Title: Cavia porcellus HMGN1 (Uncharacterized protein)

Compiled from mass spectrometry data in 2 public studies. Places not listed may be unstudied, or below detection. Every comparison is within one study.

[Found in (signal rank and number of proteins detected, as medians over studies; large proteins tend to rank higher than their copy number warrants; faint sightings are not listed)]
retina [no. 900 of 6600 (1 study)]
choroid [no. 1700 of 6700 (1 study)]
sclera [no. 1700 of 6100 (1 study)]

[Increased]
aortic constriction plus isoproterenol heart failure vs sham control [left ventricle free wall of guinea pig hearts]: 1.6-fold (n=4)